## Glutamate receptor-interacting protein 1 (GRIP1) in Homo sapiens

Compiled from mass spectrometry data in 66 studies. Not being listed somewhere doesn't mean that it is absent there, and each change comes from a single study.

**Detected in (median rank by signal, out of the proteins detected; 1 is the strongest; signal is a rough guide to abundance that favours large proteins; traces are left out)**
- chorionic villi; #370 of 1500 (1 study)
- blastocyst; #1100 of 5800 (1 study)
- 2-cell embryo; #1200 of 6100 (1 study)
- germinal vesicle oocytes; #1300 of 6000 (1 study)
- iPSC-derived neural cells; #1900 of 8300 (1 study)
- iPSC-derived neuronal cells; #2400 of 7600 (1 study)
- prefrontal cortex; #2500 of 8500 (1 study)
- placental villi (Homo sapiens with Zika virus); #1700 of 3200 (1 study)
- induced neurons; #2500 of 6800 (4 studies, 1400 to 3400)
- iPSC-derived neurons; #2600 of 6900 (3 studies, 2000 to 4600)
- D283 Med cells; #3100 of 9600 (1 study)
- cortical organoids; #2500 of 5500 (2 studies, 2300 to 2700)
- iPSC-derived cortical neurons; #2500 of 4600 (1 study)
- iPSC-derived retinal pigment epithelium; #3400 of 7600 (1 study)
- Mast97 cells; #3700 of 8700 (1 study)
- white matter; #3400 of 6900 (1 study)
- perirhinal cortex; #2900 of 4900 (1 study)
- hippocampal graft (Homo sapiens with Mus musculus); #3800 of 7600 (1 study)
- MAST109 cells; #4100 of 8700 (1 study)
- iPSC-derived dopaminergic neurons; #4100 of 8800 (1 study)
- cerebral organoids; #3700 of 6900 (2 studies, 3500 to 3900)
- HEK293T cells; #3800 of 7400 (3 studies, 2400 to 4200)
- skeletal muscle; #3200 of 5100 (1 study)
- KCNR cells; #4300 of 8700 (1 study)
- temporal cortex; #3600 of 5300 (1 study)
- cervical squamous cell carcinoma cells; #4000 of 6300 (1 study)
- hESC-derived organoids; #4200 of 7200 (1 study)
- induced pluripotent stem cells; #4500 of 7700 (3 studies, 4300 to 4600)
- telencephalic organoids; #4100 of 5900 (1 study)
- embryoid bodies; #4700 of 7200 (1 study)
- medulloblastoma; #5000 of 8200 (1 study)
- medulloblastoma tumor; #5100 of 8300 (1 study)
- HEK293 cells; #4900 of 7500 (6 studies, 3400 to 6000)
- MCF7 cells; #4800 of 6900 (1 study)
- HaCaT cells; #5000 of 7500 (2 studies, 4400 to 5600)
- urothelial cells (Homo sapiens with BK polyomavirus); #5100 of 7500 (1 study)
- embryonic stem cells; #5700 of 9300 (2 studies, 5500 to 5900)
- foreskin fibroblasts; #6100 of 9000 (1 study)
- MDA-MB-468 cells; #7100 of 11000 (1 study)

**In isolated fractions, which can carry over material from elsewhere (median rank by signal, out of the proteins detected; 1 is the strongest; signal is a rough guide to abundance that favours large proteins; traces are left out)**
- angular gyrus, sarkosyl-insoluble fraction; #1900 of 7500 (1 study)

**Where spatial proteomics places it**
- cytosol, including cytoskeleton; HCC827 cells
- cytosol; HEK293 cells

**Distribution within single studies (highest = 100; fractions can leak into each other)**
- HCC1187 cells 100, LCC2 cells 84, SK-BR-3 cells 64, MCF7 cells 61, down to HCC1937 cells 41
- HCC1143 cells 100, MCF7 cells 87, BT-20 cells 84, HCC38 cells 60, down to CAL-51 cells 35
- 697 cells 100, COG-LL-402h cells 83, MHH-CALL-3 cells 67, Kasumi-9 cells 65, down to MOLT-4 cells 6

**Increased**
- cortical organoids (IDMA medium) vs undifferentiated iPSCs, in 10-week cortical organoids differentiated from human induced pluripotent stem cells vs human induced pluripotent stem cells (UCLiOO017-A-1 line): 31x (n=3)
- cortical organoids (BrainPhys medium) vs undifferentiated iPSCs, in 10-week cortical organoids differentiated from human induced pluripotent stem cells vs human induced pluripotent stem cells (UCLiOO017-A-1 line): 26x (n=3)
- 14 days of differentiation (PBS) vs undifferentiated, in human neural stem cells differentiated in culture for 14 days vs human neural stem cells in culture: 2.7x (n=3)
- embryoid bodies vs iPSCs, in embryoid bodies differentiated from human hi12 iPSCs vs human hi12 induced pluripotent stem cells: 1.6x (n=3)
- embryoid body differentiation vs undifferentiated stem cells, in embryoid bodies differentiated from human HS980 embryonic stem cells vs human HS980 embryonic stem cells: 1.6x (n=3)
- cysteine-free vs cysteine-containing medium, LRRC58 siRNA, in human HEK293T cells: 1.6x (n=3)
- Ngn2-induced neurons (18 days) vs hiPSCs, in human hiPSC-derived Ngn2-induced neurons vs human hiPSCs: 10x (n=2)
- 9 days of differentiation vs undifferentiated iPSCs, in human iPSC-derived NGN2-induced glial-free excitatory neurons (igNeurons) differentiated from iPSCs: quantified only in Day 9 (n=3)
- day 15 vs day 9 of differentiation, in human iPSC-derived NGN2-induced glial-free excitatory neurons (igNeurons) differentiated from iPSCs: 1.7x (n=3)
- day 40 neurons vs undifferentiated iPSCs, in human iPSC-derived NGN2-induced glial-free excitatory neurons (igNeurons) differentiated from iPSCs: quantified only in Day 40 (n=3)
- day 7 of neuronal induction vs undifferentiated iPSCs, in human iPSC-derived cells carrying doxycycline-inducible NGN2, cultured feeder-free: 6.5x (n=3)
- day 14 of neuronal induction vs undifferentiated iPSCs, in human iPSC-derived cells carrying doxycycline-inducible NGN2, cultured feeder-free: 9.7x (n=3)
- day 7 of neuronal differentiation vs undifferentiated iPSCs, in human KOLF2.1J iPSCs differentiated into neurons in culture: 2.2x (n=5)
- day 10 of neuronal differentiation vs undifferentiated iPSCs, in human KOLF2.1J iPSCs differentiated into neurons in culture: 5.3x (n=5)
- day 14 of neuronal differentiation vs undifferentiated iPSCs, in human KOLF2.1J iPSCs differentiated into neurons in culture: 8.5x (n=5)
- day 21 of neuronal differentiation vs undifferentiated iPSCs, in human KOLF2.1J iPSCs differentiated into neurons in culture: 11x (n=5)
- day 28 of neuronal differentiation vs undifferentiated iPSCs, in human KOLF2.1J iPSCs differentiated into neurons in culture: 11x (n=5)
- day 60 vs day 40, in intact dorsal forebrain-enriched telencephalic organoids grown from human H9 embryonic stem cells: 1.3x (n=3)

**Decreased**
- MG132 vs DMSO in cysteine-free medium, in human HEK293T cells: 2.5x (n=4)
- MLN4924 vs DMSO in cysteine-free medium, in human HEK293T cells: 2.2x (n=4)
- day 120 vs day 40 in hSYN1::dTomato+ neurons, in hSYN1::dTomato-positive cells FACS-sorted from telencephalic organoids grown from human H9 dual reporter stem cells: 1.3x (n=3)
- fragile X syndrome vs control, in neurons differentiated from human pluripotent stem cells: 1.8x (n=4)
- CTCF degradation by IAA (12 h) vs untreated, in human SEM B-cell acute lymphoblastic leukemia cells carrying an auxin-inducible degron on CTCF: 1.3x (n=3)
- CTCF degradation by IAA (24 h) vs untreated, in human SEM B-cell acute lymphoblastic leukemia cells carrying an auxin-inducible degron on CTCF: 1.6x (n=3)
- CTCF degradation by IAA (48 h) vs untreated, in human SEM B-cell acute lymphoblastic leukemia cells carrying an auxin-inducible degron on CTCF: 1.8x (n=3)
- temozolomide for 6 days vs untreated, in human U251 glioblastoma cells under continuous temozolomide treatment: 1.7x (n=5)

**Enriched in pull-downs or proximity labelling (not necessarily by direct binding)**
- Kir2.1 wild-type BioID vs transmembrane control BioID, in BirA*-FLAG bait BioID streptavidin pull-downs from human Flp-In T-REx 293 cells: 3x (n=3)
- EPHB6-BirA*-FLAG pull-down vs YFP-BirA*-FLAG control, in streptavidin pull-downs from human Flp-In T-REx HEK293 cells expressing BirA* fusion proteins, treated with tetracycline and biotin: 5.5x (n=3)
- EPHA2-BirA*-FLAG BioID vs YFP-BirA*-FLAG control, in streptavidin pull-downs from human HEK293 T-REx cells expressing BirA*-FLAG fusions, induced with tetracycline and treated with biotin: 5x (n=3)

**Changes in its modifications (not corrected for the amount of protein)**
- S43 phosphorylation (Q9Y3R0): CT45 siRNA vs control siRNA, untreated, in human 59M ovarian cancer cells: 2.3x lower (n=4)
- S43 phosphorylation (Q9Y3R0): MRTX1257 (24 h) vs DMSO, in human NCI-H358 lung cancer cells: 1.4x higher (n=4)
- S43 phosphorylation (Q9Y3R0): MRTX1257 (72 h) vs DMSO, in human NCI-H358 lung cancer cells: 1.5x higher (n=4)
- S43 phosphorylation (Q9Y3R0): DYRK1B-SFB overexpression (doxycycline, 36 h) vs DYRK1B control line, in human RPE1 epithelial cells: 1.5x higher (n=2)
- S43 phosphorylation (Q9Y3R0): 4 days vs 0 min of differentiation, in human pluripotent stem cells differentiating into cerebral organoids: 1.7x higher (n=4)
- S43 phosphorylation (Q9Y3R0): 8 days vs 0 min of differentiation, in human pluripotent stem cells differentiating into cerebral organoids: 1.9x higher (n=4)
- S433 phosphorylation (Q9Y3R0): MRTX1257 (72 h) vs DMSO, in human NCI-H358 lung cancer cells: 1.5x higher (n=4)
- S433 phosphorylation (Q9Y3R0): 10% serum (10 min) vs untreated, in human HaCaT cells: 1.7x lower (n=4)
- S433 phosphorylation (Q9Y3R0): 8 days vs 0 min of differentiation, in human pluripotent stem cells differentiating into cerebral organoids: 1.9x higher (n=4)
- S762 phosphorylation (Q9Y3R0): 4 days vs 0 min of differentiation, in human pluripotent stem cells differentiating into cerebral organoids: 1.4x lower (n=4)
- S773 phosphorylation (Q9Y3R0): 10% serum (10 min) vs untreated, in human HaCaT cells: 15x lower (n=4)
- S847 phosphorylation (Q9Y3R0): DYRK1B-SFB overexpression (doxycycline, 36 h) vs DYRK1B control line, in human RPE1 epithelial cells: 1.6x higher (n=2)
- S847 phosphorylation (Q9Y3R0): 8 days vs 0 min of differentiation, in human pluripotent stem cells differentiating into cerebral organoids: 1.7x higher (n=4)
- S953 phosphorylation (Q9Y3R0): 10 µM L41 (72 h) vs untreated, in human U251 glioblastoma cells: 1.5x lower (n=4)
- S996 phosphorylation (Q9Y3R0): 10% serum (10 min) vs untreated, in human BT-474 cells: 5.3x higher (n=4)
- S996 phosphorylation (Q9Y3R0): bFGF (50 ng/ml, 5 min) vs PBS, both with DMSO pretreatment, in human D425 medulloblastoma cells: 1.4x higher (n=3)
- S996 phosphorylation (Q9Y3R0): bFGF (50 ng/ml, 5 min) vs PBS, both with Prostetin pretreatment, in human D425 medulloblastoma cells: 1.6x higher (n=3)
- S996 phosphorylation (Q9Y3R0): 10% serum (10 min) vs untreated, in human HaCaT cells: 11x higher (n=4)
- S996 phosphorylation (Q9Y3R0): 10% serum (10 min) vs untreated, in human ML-1 cells: 21x higher (n=4)
- T972 phosphorylation (Q9Y3R0): 10% serum (10 min) vs untreated, in human HaCaT cells: 1.6x higher (n=4)
- T972 phosphorylation (Q9Y3R0): 4 days vs 0 min of differentiation, in human pluripotent stem cells differentiating into cerebral organoids: 1.8x higher (n=4)
- T972 phosphorylation (Q9Y3R0): 8 days vs 0 min of differentiation, in human pluripotent stem cells differentiating into cerebral organoids: 2x higher (n=4)